Title: Prefoldin subunit 2 (TCDM_14024), Trypanosoma cruzi [V5DJI3]

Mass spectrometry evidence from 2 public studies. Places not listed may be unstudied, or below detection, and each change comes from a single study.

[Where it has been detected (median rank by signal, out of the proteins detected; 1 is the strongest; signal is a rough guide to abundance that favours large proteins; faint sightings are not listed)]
- cultured cells  no. 440 of 3400 (2 studies, 220 to 650)
- cultured cells (Trypanosoma cruzi with Rattus norvegicus)  no. 900 of 3100 (1 study)

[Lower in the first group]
- metacyclic trypomastigotes vs epimastigotes [Trypanosoma cruzi Sylvio X10 metacyclic trypomastigotes purified from culture vs Trypanosoma cruzi Sylvio X10 epimastigotes from axenic culture]: 3.9× (n=4)
- amastigotes vs epimastigotes [Trypanosoma cruzi Sylvio X10 amastigotes purified from infected H9-C2 cardiomyocyte cultures vs Trypanosoma cruzi Sylvio X10 epimastigotes from axenic culture]: 3.6× (n=4)
- cell-derived trypomastigotes vs epimastigotes [Trypanosoma cruzi Sylvio X10 cell culture-derived trypomastigotes from infected H9-C2 cardiomyocyte cultures vs Trypanosoma cruzi Sylvio X10 epimastigotes from axenic culture]: 2.7× (n=4)